# Taurocholic acid

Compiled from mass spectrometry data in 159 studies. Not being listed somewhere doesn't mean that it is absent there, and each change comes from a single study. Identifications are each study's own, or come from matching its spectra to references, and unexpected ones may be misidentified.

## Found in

blood plasma (Homo sapiens); 24 studies
blood serum (Homo sapiens); 17 studies
blood serum (Mus musculus); 16 studies
blood plasma (Mus musculus); 13 studies
feces (Homo sapiens); 11 studies
feces (Mus musculus); 11 studies
liver (Mus musculus); 11 studies
cecal contents (Mus musculus); 10 studies
small intestine contents (Mus musculus); 4 studies
lung (Mus musculus); 4 studies
feces (microbial community with Homo sapiens); 4 studies
heart (Mus musculus); 3 studies
liver (Rattus norvegicus); 3 studies
blood plasma (Rattus norvegicus); 3 studies
skeletal muscle (Bos taurus); 2 studies
blood serum (Canis lupus familiaris); 2 studies
liver (Homo sapiens); 2 studies
blood (Homo sapiens); 2 studies
blood plasma (Macaca mulatta); 2 studies
cecum (Mus musculus); 2 studies
kidney (Mus musculus); 2 studies
blood serum (Rattus norvegicus); 2 studies
right ventricle (Rattus norvegicus); 2 studies
blood serum (Bos taurus); 1 study
feces (Callithrix jacchus); 1 study
cecum (Gallus gallus); 1 study
cecum (Gallus gallus with Campylobacter jejuni); 1 study
kidney cancer cell lines (Homo sapiens); 1 study
large intestine cancer cell lines (Homo sapiens); 1 study
liver cancer cell lines (Homo sapiens); 1 study
lung cancer cell lines (Homo sapiens); 1 study
esophagus cancer cell lines (Homo sapiens); 1 study
ovary cancer cell lines (Homo sapiens); 1 study
pancreas cancer cell lines (Homo sapiens); 1 study
pleura cancer cell lines (Homo sapiens); 1 study
duodenum (Homo sapiens with microbial community); 1 study
jejunum (Homo sapiens with microbial community); 1 study
BeWo cells (Homo sapiens); 1 study
breast milk (Homo sapiens); 1 study
colon mucosa (Homo sapiens); 1 study
blood serum (Homo sapiens with Plasmodium falciparum); 1 study
jejunum lumen (Homo sapiens); 1 study
melanoma xenograft tumor (Homo sapiens with Mus musculus); 1 study
small intestine lumen (Homo sapiens); 1 study
stool (Homo sapiens); 1 study
xenograft tumor (Homo sapiens with Mus musculus); 1 study
cerebrospinal fluid (Homo sapiens); 1 study
red blood cells (Homo sapiens); 1 study
red blood cells (Homo sapiens with Babesia divergens); 1 study
pancreas (Homo sapiens); 1 study
liver (Macaca fascicularis); 1 study
hepatic portal vein serum (Macaca fascicularis); 1 study
blood serum (Macaca fascicularis); 1 study
lung (Macaca mulatta); 1 study
trachea (Macaca mulatta); 1 study
cecal contents (Mesocricetus auratus); 1 study
small intestine (Mus musculus); 1 study
gut (Mus musculus); 1 study
duodenum content (Mus musculus); 1 study
gut contents (Mus musculus); 1 study
hindbrain (Mus musculus); 1 study
feces (Mus musculus with Bacteroides acidifaciens); 1 study
feces (Mus musculus with Clostridia); 1 study
feces (Mus musculus with Escherichia coli); 1 study
placenta (Mus musculus); 1 study
ileum (Mus musculus); 1 study
cecal contents (Mus musculus with Clostridioides difficile); 1 study
epididymal adipose tissue (Mus musculus); 1 study
blood (Mus musculus); 1 study
kidney cortex (Mus musculus); 1 study
cecal contents (Mus musculus with Bacteroides thetaiotaomicron with Collinsella aerofaciens with Eubacterium rectale with Parabacteroides distasonis with Edwardsiella tarda); 1 study
cecal contents (Mus musculus with Bacteroides thetaiotaomicron with Collinsella aerofaciens with Eubacterium rectale with Parabacteroides distasonis with Edwardsiella tarda with Clostridium sporogenes); 1 study
cecal contents (Mus musculus with Bacteroides thetaiotaomicron); 1 study
cecal contents (Mus musculus with Clostridium sporogenes); 1 study
cecal contents (Mus musculus with Anaerostipes sp.); 1 study
cecal contents (Mus musculus with Citrobacter portucalensis); 1 study
feces (Mus musculus with Bacteroides thetaiotaomicron with Collinsella aerofaciens with Eubacterium rectale with Parabacteroides distasonis with Edwardsiella tarda); 1 study
feces (Mus musculus with Bacteroides thetaiotaomicron with Collinsella aerofaciens with Eubacterium rectale with Parabacteroides distasonis with Edwardsiella tarda with Clostridium sporogenes); 1 study
feces (Mus musculus with Bacteroides thetaiotaomicron); 1 study
feces (Mus musculus with Clostridium sporogenes); 1 study
feces (Mus musculus with Anaerostipes sp.); 1 study
feces (Mus musculus with Citrobacter portucalensis); 1 study
blood serum (Mus musculus with Bacteroides thetaiotaomicron); 1 study
blood serum (Mus musculus with Clostridium sporogenes); 1 study
urine (Mus musculus with Anaerostipes sp.); 1 study
urine (Mus musculus with Citrobacter portucalensis); 1 study
blood serum (Mus musculus with Bacteroides thetaiotaomicron with Collinsella aerofaciens with Eubacterium rectale with Parabacteroides distasonis with Edwardsiella tarda); 1 study
blood serum (Mus musculus with Citrobacter portucalensis); 1 study
blood plasma (Mus musculus with Plasmodium chabaudi); 1 study
skeletal muscle (tibialis anterior) (Mus musculus); 1 study
skeletal muscle (upper arm) (Mus musculus); 1 study
cecum (Mus musculus with Escherichia coli); 1 study
cecum (Mus musculus with microbial community); 1 study
cecal contents (Mus musculus with Eggerthella lenta); 1 study
large intestine contents (Mus musculus); 1 study
large intestine contents (Mus musculus with Eggerthella lenta); 1 study
small intestine contents (Mus musculus with Eggerthella lenta); 1 study
colon contents (Mus musculus); 1 study
cecal contents (Mus musculus with Lactiplantibacillus plantarum); 1 study
colon mucosa (Mus musculus); 1 study
bladder (Mus musculus); 1 study
brain (Mus musculus); 1 study
spleen (Mus musculus); 1 study
pancreas (Mus musculus); 1 study
proximal small intestine contents (Mus musculus); 1 study
mid small intestine contents (Mus musculus); 1 study
distal small intestine contents (Mus musculus); 1 study
feces (Mus musculus with Limosilactobacillus reuteri); 1 study
liver tumor (Mus musculus); 1 study
gallbladder (Mus musculus); 1 study
intestine (Mus musculus); 1 study
gastrocnemius muscle (Mus musculus); 1 study
skeletal muscle (Mus musculus); 1 study
rumen fluid (Ovis aries); 1 study
cecum (Rattus norvegicus); 1 study
hippocampus (Rattus norvegicus); 1 study
lung (Rattus norvegicus); 1 study
brown adipose tissue (Rattus norvegicus); 1 study
kidney (Rattus norvegicus); 1 study
heart (Rattus norvegicus); 1 study
gut (microbial community with Mus musculus); 1 study
small intestine contents (microbial community with Mus musculus); 1 study
feces (microbial community with Mus musculus); 1 study

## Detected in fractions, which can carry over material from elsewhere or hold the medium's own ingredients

BeWo cells, culture medium (Homo sapiens); 1 study
breast milk, fat fraction (Homo sapiens); 1 study
breast milk, skim fraction (Homo sapiens); 1 study
erythrocyte culture medium, culture medium (Homo sapiens); 1 study
erythrocyte culture medium, culture medium (Homo sapiens with Babesia divergens); 1 study
HEC-1-A cells, culture medium (Streptococcus pyogenes with Homo sapiens); 1 study

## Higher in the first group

db/db diabetic vs db/m control, both at daytime (ZT5), in EDTA blood plasma of 10-month-old male db/db mice vs EDTA blood plasma of 10-month-old male db/m mice: 9x (n=4)
day 9 (after antibiotics and bowel purge) vs baseline, on omnivore diet, in blood plasma of healthy adult volunteers: 3.6x (n=10)
day 9 (after antibiotics and bowel purge) vs baseline, on enteral nutrition diet, in blood plasma of healthy adult volunteers: 6x (n=10)
intestinal Fgf15 knockout vs control, both with sham surgery, in blood plasma of male intestine-specific Fgf15 knockout mice on a high-fat diet vs blood plasma of male control mice on a high-fat diet: 4.1x (n=5)
intestinal Fgf15 knockout vs control, both after vertical sleeve gastrectomy, in blood plasma of male intestine-specific Fgf15 knockout mice on a high-fat diet vs blood plasma of male control mice on a high-fat diet: 17x (n=5)
Plasmodium chabaudi infection vs uninfected, in plasma of female NZO/HILtJ mice: 3.5x (n=10)
long-chain triglyceride ketogenic diet vs control diet, in plasma of mice bearing A375 human melanoma xenografts: 3.8x (n=11)
LCT-MCT ketogenic diet vs control diet, in plasma of mice bearing A375 human melanoma xenografts: 4x (n=10)
LCT-MCT ketogenic diet vs control diet, in plasma of mice bearing WM3000 human melanoma xenografts: 9.3x (n=12)
long-chain triglyceride ketogenic diet vs control diet, in plasma of mice bearing WM3311 human melanoma xenografts: 5.4x (n=10); this study has 3 more such comparisons
Dp16 vs wild type, males, in plasma of adult male mice: 100x (n=5)
high-fat diet vs control diet, in Dp16 mice, in plasma of male and female mice: 20x (n=10)
Dp16 vs wild type, both on high-fat diet, in plasma of male and female mice: 30x (n=13)
Plasmodium falciparum malaria vs before infection, in serum of children: 2.8x (n=99)
Plasmodium falciparum infection vs non-infected, in serum of children from Burkina Faso: 1.8x (n=53)
type 2 diabetes mellitus vs healthy control, in serum of adults: 1.7x (n=100)
high-fat diet (placebo water) vs chow diet, in cecal contents of 129S1/SvImJ mice: 8.8x (n=4)
high-fat diet (placebo water) vs chow diet, in cecal contents of 129S6/SvEvTac mice: 26x (n=4)
high-fat diet (placebo water) vs chow diet, in cecal contents of C57BL/6J mice: 83x (n=3)
metronidazole vs placebo, both on high-fat diet, in cecal contents of C57BL/6J mice: 2.6x (n=4); this study has 2 more such comparisons
DSS colitis (1.5% DSS for 5 days) vs control, in cecal contents of C57BL/6 mice: 5.3x (n=5)
Bacteroides thetaiotaomicron mono-colonization vs germ-free, in cecal contents of adult male Swiss Webster mice: 2.1x (n=4)
Clostridium sporogenes mono-colonization vs germ-free, in cecal contents of adult male Swiss Webster mice: 1.7x (n=4)
amoxicillin vs vehicle, in luminal contents of the cecum of C57BL/6 mice: 10x (n=6)
129S6 vs C57BL/6J, in cecal contents of male 129S6 mice fed a high-fat diet vs cecal contents of male C57BL/6J mice fed a high-fat diet: 18x (n=6)
cefoperazone vs vehicle, in cecum contents of mice: 20x (n=5)
antibiotic cocktail vs no antibiotics, in diet-induced obesity, in cecum of male Wistar rats: 38x (n=6)
antibiotic cocktail vs no antibiotics, after RYGB, in cecum of male Wistar rats: 25x (n=9)
cefoperazone vs vehicle, in colon contents of mice: 13x (n=5)
amoxicillin vs vehicle, in luminal contents of the distal small intestine of C57BL/6 mice: 6.3x (n=6)
exclusive enteral nutrition diet vs omnivore diet, in stool of healthy adult volunteers: 9.2x (n=10)
Clostridium sporogenes mono-colonization vs germ-free, in feces of adult male Swiss Webster mice: 2.2x (n=4)
Citrobacter portucalensis mono-colonization vs germ-free, in feces of adult male Swiss Webster mice: 1.7x (n=8)
Bacteroides thetaiotaomicron mono-colonization vs germ-free, in feces of adult male Swiss Webster mice: 1.8x (n=4)
2% cholestyramine diet vs control diet, day 14, in feces of female C57BL/6 mice: 8.2x (n=6)
2% cholestyramine diet vs control diet, day 21, in feces of female C57BL/6 mice: 390x (n=6)
2% cholestyramine diet vs control diet, day 28, in feces of female C57BL/6 mice: 270x (n=6)
long-chain triglyceride ketogenic diet vs control diet, in A375 human melanoma xenograft tumors in mice: 4.1x (n=12)
LCT-MCT ketogenic diet vs control diet, in A375 human melanoma xenograft tumors in mice: 8.7x (n=10)
long-chain triglyceride ketogenic diet vs control diet, in WM3311 human melanoma xenograft tumors in mice: 4.2x (n=9)
LCT-MCT ketogenic diet vs control diet, in WM3311 human melanoma xenograft tumors in mice: 3.3x (n=9)
amoxicillin vs vehicle, in luminal contents of the mid small intestine of C57BL/6 mice: 3.2x (n=6)
Babesia divergens infection vs uninfected, in human A+ erythrocyte cultures (pellets): 2x (n=3)
amoxicillin vs untreated, both on standard chow, in small intestinal contents of adult female C57BL/6 mice: 1.9x (n=12)
cholic acid supplemented chow vs standard chow, no antibiotic, in small intestinal contents of adult female C57BL/6 mice: 1.9x (n=12)
cholic acid supplemented chow vs standard chow, both with amoxicillin, in small intestinal contents of adult female C57BL/6 mice: 2.4x (n=12)
cefoperazone vs vehicle, in stool of mice: 14x (n=5)

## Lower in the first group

15% frankfurter diet vs chow control, in serum of female Apc Min/+ mice: 3.2x (n=9)
nitrite-containing frankfurter vs nitrite-free sausage diet, in serum of female Apc Min/+ mice: 7.1x (n=9)
HCT-116 xenograft (vehicle) vs healthy mice, in serum of male mice: 9x (n=5)
cecal ligation and puncture vs sham surgery, both gavaged with 12C-serine, in serum of adult mice after cecal ligation and puncture vs serum of adult mice after sham surgery: 19x (n=4)
cecal ligation and puncture vs sham surgery, both gavaged with 13C-serine, in serum of adult mice after cecal ligation and puncture vs serum of adult mice after sham surgery: 770x (n=4)
30 h after C. difficile challenge vs before challenge, in cecal content of cefoperazone-treated adult C57BL/6 mice: 8.4x (n=7)
conventional microbiota vs germ-free, in cecal contents of adult male Swiss Webster mice: 100x (n=3)
restraint stress (collected immediately) vs naive, in caecal contents of adult male conventional C57BL/6J mice: 3.9x (n=7)
fiber-rich diet vs fiber-free diet, in cecal contents of specific-pathogen-free female BALB/c mice: 3.4x (n=4)
fiber-rich vs fiber-free diet, both germ-free, in cecal contents of germ-free BALB/c mice: 4.5x (n=4)
fiber-rich vs fiber-free diet, both colonized with 14SM, in cecal contents of BALB/c mice colonized with a 14-member synthetic human gut microbiota: 4.2x (n=4)
after vs before fecal microbiota transplant, recurrent C. difficile infection, in human feces: 35x (n=12)
anti-IL-22 antibody vs control antibody, in feces of mice colonized with healthy human gut microbiota: 3.3x (n=13)
conventional microbiota vs germ-free, in feces of adult male Swiss Webster mice: 160x (n=3)
centenarians vs young adults (21-55 years), in feces of healthy adult humans: 6.9x (n=48)
centenarians vs elderly (85-89 years), in feces of healthy adult humans: 3.9x (n=108)
week 4 vs week 1 after diagnosis, in stool of people with primary Clostridioides difficile infection: 4.8x (n=36)
age 2 months vs birth, in feces of infants and young children: 35x (n=40)
age 6 months vs birth, in feces of infants and young children: 44x (n=40)
age 24 months vs birth, in feces of infants and young children: 33x (n=40)
high-cellulose purified diet with 8% inulin vs low-fiber purified diet, both with anti-PD-1, in feces of female C57BL/6J mice bearing subcutaneous tumors: 2.2x (n=6)
specific-pathogen-free microbiota vs germ-free, in feces of adult C57BL/6 mice: 8.8x (n=6)
56 days vs 7 days after birth, in liver of C57BL/6 mice: 5x (n=5)
2400 ppm phenytoin for 4 weeks vs control diet, in liver of male Wistar rats: 3.6x (n=5)
ozone vs air, both on control water, in lung tissue of adult male C57BL/6J mice: 2.2x (n=8)
SC144 vs vehicle, both in monocrotaline rats, in right ventricular free wall of adult male rats: 5.9x (n=10)

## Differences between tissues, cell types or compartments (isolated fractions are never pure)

portal vein plasma vs cardiac plasma, both on chow diet, in Mus musculus blood plasma: 22x higher (n=8)